DYNLT1 – dynein, light chain, Tctex-type 1 in Equus caballus [ENSECAP00000007565]

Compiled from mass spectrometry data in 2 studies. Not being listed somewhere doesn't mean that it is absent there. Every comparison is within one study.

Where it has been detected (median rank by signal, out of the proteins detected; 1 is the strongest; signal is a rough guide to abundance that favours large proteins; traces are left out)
- myofibroblasts — #1900 of 3200 (1 study)
- right ventricle — #2800 of 4600 (1 study)
- left atrium — #3000 of 4500 (1 study)
- left ventricle — #3000 of 4500 (1 study)